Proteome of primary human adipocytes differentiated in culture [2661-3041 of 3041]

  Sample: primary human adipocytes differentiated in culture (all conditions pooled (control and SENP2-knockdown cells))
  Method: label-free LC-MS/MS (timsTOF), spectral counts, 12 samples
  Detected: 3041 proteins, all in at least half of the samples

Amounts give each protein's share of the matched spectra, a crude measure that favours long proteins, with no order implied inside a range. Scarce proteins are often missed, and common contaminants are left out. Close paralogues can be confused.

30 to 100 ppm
gene	accession
AAMP	Q13685
ABHD2	P08910
ABRACL	Q9P1F3
ACAP2	Q15057
AKT1	P31749
ALG3	Q92685
AMDHD2	Q9Y303
APP	P05067
AQP7	O14520
ARAF	P10398
ARF5	P84085
ARMCX2	Q7L311
ASCC3	Q8N3C0
ASNS	P08243
ATP6AP1	Q15904
BABAM2	Q9NXR7
BCAP29	Q9UHQ4
BCLAF1	Q9NYF8
BORCS5	Q969J3
BORCS6	Q96GS4
BRCC3	P46736
BRI3BP	Q8WY22
BRIX1	Q8TDN6
CA3	P07451
CBX5	P45973
CCDC127	Q96BQ5
CCDC43	Q96MW1
CCDC51	Q96ER9
CCDC93	Q567U6
CCT6B	Q92526
CD109	Q6YHK3
CEBPB	P17676
CERS2	Q96G23
CHID1	Q9BWS9
CHMP1A	Q9HD42
CIDEC	Q96AQ7
CISD2	Q8N5K1
CLASP2	O75122
CLEC3B	P05452
CLTB	P09497
CMAS	Q8NFW8
COBLL1	Q53SF7
COG2	Q14746
COG4	Q9H9E3
COG8	Q96MW5
COMMD4	Q9H0A8
COQ5	Q5HYK3
COX20	Q5RI15
CTH	P32929
CTNNB1	P35222
CUL4A	Q13619
CYBRD1	Q53TN4
DDX28	Q9NUL7
DDX47	Q9H0S4
DNAJC5	Q9H3Z4
DPY30	Q9C005
DTD1	Q8TEA8
DUT	P33316
ECHDC3	Q96DC8
EIPR1	Q53HC9
EMG1	Q92979
EPN2	O95208
ERI3	O43414
EXOC1	Q9NV70
EXOG	Q9Y2C4
EXOSC4	Q9NPD3
EXOSC6	Q5RKV6
FAF1	Q9UNN5
FAM241A	Q8N8J7
FAR2	Q96K12
FBXO7	Q9Y3I1
FLAD1	Q8NFF5
FTH1	P02794
FXR2	P51116
FZD4	Q9ULV1
GABARAPL2	P60520
GAR1	Q9NY12
GATD1	Q8NB37
GBP2	P32456
GCHFR	P30047
GGCX	P38435
GK	P32189
GLMN	Q92990
GNL1	P36915
GOLPH3	Q9H4A6
GPC4	O75487
GPNMB	Q14956
GPX7	Q96SL4
GRK3	P35626
GRWD1	Q9BQ67
GSPT2	Q8IYD1
GUF1	Q8N442
HEATR1	Q9H583
HIKESHI	Q53FT3
HPGD	P15428
HTATSF1	O43719
IBTK	Q9P2D0
IFT27	Q9BW83
IGFBP7	Q16270
INPPL1	O15357
IRF2BPL	Q9H1B7
KIAA2013	Q8IYS2
LGMN	Q99538
LMO7	Q8WWI1
LYRM4	Q9HD34
MCAT	Q8IVS2
MECP2	P51608
METTL13	Q8N6R0
MFF	Q9GZY8
MGAT1	P26572
MGAT2	Q10469
MICOS10	Q5TGZ0
MIPEP	Q99797
MMP14	P50281
MMP24OS	A0A0U1RRL7
MOB4	Q9Y3A3
MOCS3	O95396
MON2	Q7Z3U7
MRPL2	Q5T653
MRPL52	Q86TS9
MRPS18C	Q9Y3D5
MSMO1	Q15800
MT-CO3	P00414
MTA2	O94776
NAA10	P41227
NAPG	Q99747
NCKIPSD	Q9NZQ3
NCSTN	Q92542
NDRG3	Q9UGV2
NDUFAF1	Q9Y375
NEU1	Q99519
NFKB1	P19838
NGLY1	Q96IV0
NIBAN1	Q9BZQ8
NLN	Q9BYT8
NPM3	O75607
NSA2	O95478
NUDCD1	Q96RS6
NUDT19	A8MXV4
NUP160	Q12769
OCRL	Q01968
OSTM1	Q86WC4
P3H3	Q8IVL6
PACSIN2	Q9UNF0
PACSIN3	Q9UKS6
PAIP1	Q9H074
PALM	O75781
PALS2	Q9NZW5
PBDC1	Q9BVG4
PCBP3	P57721
PDP1	Q9P0J1
PDSS2	Q86YH6
PELO	Q9BRX2
PES1	O00541
PGM2	Q96G03
PIGK	Q92643
PIP4K2B	P78356
PLA2G4A	P47712
POLR2E	P19388
PPT1	P50897
PRKACB	P22694
PRKCA	P17252
PRORP	O15091
PRPF6	O94906
PTPMT1	Q8WUK0
PTPN23	Q9H3S7
PTPRG	P23470
PWP2	Q15269
PXN	P49023
PYCR2	Q96C36
RAB3A	P20336
RABEP1	Q15276
RABIF	P47224
RALB	P11234
RANBP3	Q9H6Z4
RANBP6	O60518
RBMS1	P29558
RDH13	Q8NBN7
RELA	Q04206
RIPK1	Q13546
RMDN2	Q96LZ7
ROMO1	P60602
RPA2	P15927
RPAP3	Q9H6T3
RPL36AL	Q969Q0
RPS15	P62841
RPS6KA3	P51812
RPTOR	Q8N122
RRP9	O43818
RTN4IP1	Q8WWV3
S100A10	P60903
SCO2	O43819
SCYL1	Q96KG9
SDF2L1	Q9HCN8
SEC24B	O95487
SEH1L	Q96EE3
SELENOF	O60613
SELENOI	Q9C0D9
SEPTIN10	Q9P0V9
SETD7	Q8WTS6
SIK2	Q9H0K1
SKP1	P63208
SLC25A16	P16260
SLC25A18	Q9H1K4
SLC25A35	Q3KQZ1
SLC30A9	Q6PML9
SLC33A1	O00400
SLC44A1	Q8WWI5
SLIT3	O75094
SMG9	Q9H0W8
SMS	P52788
SNRNP40	Q96DI7
SNX18	Q96RF0
SOS1	Q07889
SRA1	Q9HD15
STK3	Q13188
STRIP1	Q5VSL9
STX16	O14662
SUGP2	Q8IX01
SUPT16H	Q9Y5B9
TAPBP	O15533
TBK1	Q9UHD2
TBL3	Q12788
TEX10	Q9NXF1
THNSL1	Q8IYQ7
TIMM21	Q9BVV7
TMED1	Q13445
TMEM214	Q6NUQ4
TMEM30A	Q9NV96
TMTC3	Q6ZXV5
TMX4	Q9H1E5
TNFAIP8	O95379
TOMM20	Q15388
TOMM34	Q15785
TOP1	P11387
TRADD	Q15628
TRAM1	Q15629
TRAPPC12	Q8WVT3
TRAPPC8	Q9Y2L5
TRARG1	Q8IXB3
TXLNA	P40222
UBE3A	Q05086
UBLCP1	Q8WVY7
USE1	Q9NZ43
USP10	Q14694
USP47	Q96K76
USP7	Q93009
VIPAS39	Q9H9C1
VPS26B	Q4G0F5
VPS39	Q96JC1
VPS41	P49754
WASH3P	C4AMC7
WDR11	Q9BZH6
WDR12	Q9GZL7
WDR18	Q9BV38
WIPI2	Q9Y4P8
YIF1B	Q5BJH7

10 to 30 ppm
gene name	protein id
AAR2	Q9Y312
ABHD6	Q9BV23
ADAR	P55265
ADGRL2	O95490
AFG2A	Q8NB90
ARIH2	O95376
ARMC8	Q8IUR7
ASPSCR1	Q9BZE9
ATE1	O95260
ATP2B1	P20020
ATP6V1D	Q9Y5K8
B4GAT1	O43505
BIN1	O00499
BORCS7	Q96B45
CALCOCO1	Q9P1Z2
CASP3	P42574
CDC42BPB	Q9Y5S2
CHTOP	Q9Y3Y2
CIAPIN1	Q6FI81
COG1	Q8WTW3
COL5A3	P25940
CYP1B1	Q16678
DDX18	Q9NVP1
DENND10	Q8TCE6
DHRS3	O75911
DNAJC16	Q9Y2G8
DOCK7	Q96N67
ECHDC2	Q86YB7
EMC6	Q9BV81
EPB41	P11171
EPDR1	Q9UM22
ERC1	Q8IUD2
EXOSC7	Q15024
F11R	Q9Y624
FADS3	Q9Y5Q0
FAM91A1	Q658Y4
FARP1	Q9Y4F1
FASTKD2	Q9NYY8
FASTKD5	Q7L8L6
FBXO22	Q8NEZ5
FKBP15	Q5T1M5
FRYL	O94915
FYCO1	Q9BQS8
GNG2	P59768
GTPBP6	O43824
HCFC1	P51610
HGH1	Q9BTY7
HMGB2	P26583
HMGCR	P04035
IGBP1	P78318
ITCH	Q96J02
ITFG1	Q8TB96
LANCL2	Q9NS86
LMF2	Q9BU23
LRRC40	Q9H9A6
LRSAM1	Q6UWE0
LSM7	Q9UK45
LUZP1	Q86V48
LZIC	Q8WZA0
MAP7D1	Q3KQU3
MAPK9	P45984
METTL15	A6NJ78
MICU1	Q9BPX6
MRPS24	Q96EL2
MRPS30	Q9NP92
MTMR10	Q9NXD2
MTMR6	Q9Y217
MTRES1	Q9P0P8
MYH14	Q7Z406
NDUFAF7	Q7L592
NECAP2	Q9NVZ3
NHERF1	O14745
NHLRC3	Q5JS37
NIP7	Q9Y221
NLE1	Q9NVX2
NLRX1	Q86UT6
NOL10	Q9BSC4
NOL6	Q9H6R4
NSUN4	Q96CB9
NT5C2	P49902
NUDT1	P36639
OSBPL9	Q96SU4
PFKFB2	O60825
PLA2G15	Q8NCC3
PLCB3	Q01970
PRUNE2	Q8WUY3
PTBP3	O95758
PUM3	Q15397
Q6ZSR9	Q6ZSR9
QSOX2	Q6ZRP7
RABGGTB	P53611
RAP2C	Q9Y3L5
RNF14	Q9UBS8
RNF170	Q96K19
ROCK1	Q13464
RUFY1	Q96T51
RWDD1	Q9H446
SEC16A	O15027
SERPINE2	P07093
SLC12A9	Q9BXP2
SLC19A3	Q9BZV2
SLC25A19	Q9HC21
SLC38A10	Q9HBR0
SNAP23	O00161
SNW1	Q13573
SPART	Q8N0X7
STX10	O60499
SUPT5H	O00267
TCOF1	Q13428
TGFBR3	Q03167
THRAP3	Q9Y2W1
THUMPD3	Q9BV44
TIMP3	P35625
TJP1	Q07157
TMEM179B	Q7Z7N9
TMOD2	Q9NZR1
TSN	Q15631
TSPAN6	O43657
TTC1	Q99614
UBE2G2	P60604
VPS33A	Q96AX1
VPS51	Q9UID3
WNK1	Q9H4A3
ZFR	Q96KR1